Danio rerio ak4, Adenylate kinase 4, mitochondrial

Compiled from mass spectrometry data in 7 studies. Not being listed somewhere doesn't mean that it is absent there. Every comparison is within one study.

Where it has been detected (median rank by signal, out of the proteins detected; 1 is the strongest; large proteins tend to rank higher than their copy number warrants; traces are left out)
* liver; rank 340 of 5200 (1 study)
* testis; rank 400 of 1100 (1 study)
* atrium; rank 1000 of 5300 (1 study)
* ventricle; rank 1400 of 5000 (1 study)
* eye; rank 1700 of 2700 (1 study)
* PAC2 cells; rank 3200 of 6400 (1 study)
* sperm; rank 3000 of 4700 (1 study)
* larval trunk; rank 3900 of 5700 (1 study)

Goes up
* day 14 (stationary phase) vs day 8 (exponential phase), in zebrafish PAC2 embryonic cell line cultured cells: 1.7-fold (n=4)
* day 28 (late stationary phase) vs day 4 (early exponential phase), in zebrafish PAC2 embryonic cell line cultured cells: 3-fold (n=3)
* day 18 (early stationary phase) vs day 7 (mid-exponential phase), in zebrafish PAC2 embryonic cell line cultured cells: 2.4-fold (n=3)